# DNA-directed RNA polymerase III subunit RPC8 (POLR3H), Homo sapiens

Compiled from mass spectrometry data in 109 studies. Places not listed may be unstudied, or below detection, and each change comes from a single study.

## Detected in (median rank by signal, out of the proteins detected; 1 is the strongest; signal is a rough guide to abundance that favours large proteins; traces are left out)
  HEK293T cells (Homo sapiens with Severe acute respiratory syndrome coronavirus 2)	no. 2500 of 5200 (1 study)
  Ramos cells	no. 3000 of 6800 (1 study)
  HEK293T cells	no. 3300 of 7500 (10 studies, middle half 2700 to 4100)
  stem cell-derived islets	no. 2600 of 4700 (1 study)
  H460 cells	no. 3200 of 6500 (1 study)
  cultured breast cell line	no. 3400 of 6900 (1 study)
  OV81.2 cells	no. 3600 of 7200 (1 study)
  A2780 cells	no. 3700 of 7300 (1 study)
  Huh7 cells	no. 3700 of 7200 (3 studies, 1900 to 6800)
  HEK293 Flp-In cells	no. 4100 of 8400 (1 study)
  KM12C cells	no. 3700 of 6800 (1 study)
  MDA-MB-468 cells	no. 4800 of 11000 (1 study)
  HEK293 cells	no. 3900 of 7200 (17 studies, middle half 3300 to 4700)
  HepG2 cells	no. 4200 of 7600 (2 studies, 3000 to 5500)
  HMC3 cells	no. 4400 of 8200 (1 study)
  peripheral blood leukemia cells	no. 3700 of 5500 (1 study)
  SW480 cells	no. 4100 of 6900 (1 study)
  cultured cancer cells	no. 4500 of 8300 (1 study)
  Flp-In 293 cells	no. 4300 of 7700 (1 study)
  MCF7 cells	no. 4300 of 7600 (4 studies, 2200 to 5000)
  peripheral blood AML blasts	no. 3700 of 5500 (1 study)
  hESC-derived organoids	no. 4200 of 7200 (1 study)
  Jurkat cells	no. 4600 of 8400 (3 studies, 3400 to 6200)
  K562 cells	no. 4400 of 7600 (8 studies, middle half 3500 to 5000)
  mobilized peripheral blood CD34+ cells	no. 4600 of 8300 (1 study)
  RKO cells	no. 4000 of 5900 (1 study)
  A375 cells	no. 4300 of 6900 (2 studies, 3500 to 5100)
  SW620 cells	no. 4300 of 6800 (1 study)
  leukemic stem/progenitor cells	no. 4600 of 7800 (1 study)
  K029A cells	no. 4200 of 6300 (1 study)
  MEG-01 cells	no. 4600 of 7400 (1 study)
  1321N1 cells	no. 5600 of 11000 (1 study)
  MFM223 and MDA-MB-231 cells	no. 4500 of 6900 (1 study)
  U2OS cells	no. 4900 of 8300 (2 studies, 4500 to 5400)
  induced pluripotent stem cells	no. 4800 of 7900 (6 studies, 4600 to 5800)
  HAP1 cells	no. 4600 of 7000 (3 studies, 4200 to 4600)
  22Rv1 cells	no. 4700 of 7300 (1 study)
  embryoid bodies	no. 4700 of 7200 (1 study)
  KM12SM cells	no. 4500 of 6700 (1 study)
  Flp-In T-REx 293 cells	no. 5100 of 8300 (1 study)
  cholangiocytes	no. 4800 of 7500 (1 study)
  OV231 cells	no. 4800 of 7200 (1 study)
  OVCAR-3 cells	no. 4900 of 7300 (1 study)
  GSC456 glioblastoma stem cells	no. 4800 of 7000 (1 study)
  lentoid bodies	no. 5400 of 8700 (1 study)
  MDA-MB-231 cells	no. 5700 of 9500 (2 studies, 5600 to 5700)
  T-REx-293 cells	no. 5500 of 8900 (1 study)
  RC-K8 cells	no. 5300 of 7800 (1 study)
  HCT116 cells	no. 5400 of 7800 (3 studies, 4300 to 6600)
  LS180 cells	no. 6300 of 11000 (1 study)
  MAST109 cells	no. 5700 of 8700 (1 study)
  iPSC-derived dopaminergic neurons	no. 5700 of 8800 (1 study)
  SH-SY5Y cells	no. 5700 of 8500 (2 studies, 4800 to 6500)
  KCNR cells	no. 5800 of 8700 (1 study)
  NALM-6 cells	no. 5700 of 8100 (1 study)
  lymphoma cell lines	no. 6000 of 9100 (1 study)
  PSN1 cells	no. 6000 of 8900 (1 study)
  Mast97 cells	no. 6000 of 8700 (1 study)
  embryonic stem cells	no. 6300 of 9300 (2 studies, 6200 to 6500)
  iPSC-derived cardiomyocytes	no. 7200 of 11000 (1 study)
  SK-MEL-28 cells	no. 7100 of 11000 (1 study)
  Merkel cell carcinoma xenograft tumor (Homo sapiens with Mus musculus)	no. 7200 of 11000 (1 study)

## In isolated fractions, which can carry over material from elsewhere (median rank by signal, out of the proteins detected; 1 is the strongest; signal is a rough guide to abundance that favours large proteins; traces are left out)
  Kelly cells, plasma membrane	no. 880 of 3400 (1 study)

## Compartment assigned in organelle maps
  cytosol (UniProt gives nucleus)	NCI-H1975 cells, HEK293 cells
  nucleus	NCI-H2009 cells, NCI-H727 cells
  high-density nucleosol, including ribosome	MCF7 cells, NCI-H322 cells

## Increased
  SARS-CoV-2 infection vs mock infection, both with DMSO, in human A549-hACE2 cells: 1.7x (n=2)
  BRG1 knockout after 8 months vs early time point, in human HCT116 colorectal cancer cells: 1.4x (n=2)
  iPSC 201B7 vs parental dermal fibroblasts, in human induced pluripotent stem cells 201B7 vs human dermal fibroblasts HDF1388 in culture: quantified only in iPSC (n=3)
  differentiated vs undifferentiated, wild type, in human SH-SY5Y neuroblastoma cells: 2.4x (n=3)

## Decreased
  BRAF-inhibitor-resistant A375R vs parental A375, both DMSO-treated, in BRAF-inhibitor-resistant human A375R melanoma cells selected with PLX4032 vs human A375 melanoma cells: 1.6x (n=4)
  3D culture vs 2D adherent culture, control shGFP cells, in human A673 Ewing sarcoma cells: 1.3x (n=3)
  cortical organoids (IDMA medium) vs undifferentiated iPSCs, in 10-week cortical organoids differentiated from human induced pluripotent stem cells vs human induced pluripotent stem cells (UCLiOO017-A-1 line): quantified only in iPSC (n=3)
  WEHI-092 (10 µM, 6 h) vs DMSO, in human DLD-1 colorectal cancer cells: 1.6x (n=5)
  WEHI-092 (6 h) vs DMSO, in human DLD-1 colorectal adenocarcinoma cells: 1.6x (n=5)
  polychromatophilic stage vs late basophilic stage, in FACS-sorted erythroid cells from in vitro differentiation of human CD34+ hematopoietic stem and progenitor cells: 1.8x (n=4)
  YRDC knockdown vs control knockdown, both in high threonine medium, in human GSC456 glioblastoma stem cells: 1.4x (n=4)
  chronic heat stress 39 °C for 4 days vs 37 °C, wild type, in human HEK293T cells: 1.6x (n=3)
  FOXRED1 knockout vs wild type, in human HEK293T cells: 3.3x (n=3)
  Ngn2-induced neurons (18 days) vs hiPSCs, in human hiPSC-derived Ngn2-induced neurons vs human hiPSCs: 11x (n=2)
  day 17 of differentiation vs day 0, in human induced pluripotent stem cells differentiated into keratinocytes in culture: quantified only in Day 0 (n=5)
  day 21 of neuronal differentiation vs undifferentiated iPSCs, in human KOLF2.1J iPSCs differentiated into neurons in culture: 1.9x (n=5)
  day 28 of neuronal differentiation vs undifferentiated iPSCs, in human KOLF2.1J iPSCs differentiated into neurons in culture: 2.7x (n=5)

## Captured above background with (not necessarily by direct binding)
  PIH1D1 BioID vs EGFP BioID, starvation, in streptavidin pull-downs of BioID-labelled proteins from human Flp-In T-REx 293 cells: quantified only in PIH1D1 starved (n=3)
  UXT BioID vs EGFP BioID, starvation, in streptavidin pull-downs of BioID-labelled proteins from human Flp-In T-REx 293 cells: quantified only in UXT starved (n=3)
  IQGAP3 promoter region 1 DNA pull-down vs control pull-down, in biotinylated DNA pull-downs from nuclear extracts of human glioblastoma stem cells: 5.5x (n=2)
  IQGAP3 promoter region 2 DNA pull-down vs control pull-down, in biotinylated DNA pull-downs from nuclear extracts of human glioblastoma stem cells: 6.8x (n=2)
  anti-IGF2BP3 pull-down vs control IgG, DMSO vehicle, in anti-IGF2BP3 or control IgG immunoprecipitates from human HCT116 cells: quantified only in IGF2BP3 DMSO (n=3)
  anti-IGF2BP3 pull-down vs control IgG, tunicamycin, in anti-IGF2BP3 or control IgG immunoprecipitates from human HCT116 cells: quantified only in IGF2BP3 tunicamycin (n=3)
  anti-IGF2BP3 pull-down with RNase wash vs control IgG, DMSO vehicle, in anti-IGF2BP3 or control IgG immunoprecipitates from human HCT116 cells: quantified only in IGF2BP3 DMSO RNase (n=3)
  FLAG-POLR3B wild type pull-down vs empty FLAG vector, both with riluzole, in anti-FLAG pull-downs from human HEK293 cells transfected with FLAG-tagged constructs: quantified only in WT riluzole (n=3)
  nucleosome pull-down vs empty beads, in streptavidin-bead pull-downs from human HEK293T cell lysate: quantified only in nucleosome (n=3)
  chromatosome (unmodified H1.2) pull-down vs empty beads, in streptavidin-bead pull-downs from human HEK293T cell lysate: quantified only in chromatosome unmodified (n=3)
  double-stranded ISD vs single-stranded ISD DNA, in nucleic acid affinity pull-downs from lysates of human THP-1 cells: 7.4x (n=3)

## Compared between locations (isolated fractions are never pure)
  nucleus vs cytosol, resting cells, in Homo sapiens CD4+ T cells: 3.3x lower (n=3)
  membrane/organelle fraction vs cytosol, resting cells, in Homo sapiens CD4+ T cells: 2.5x lower (n=3)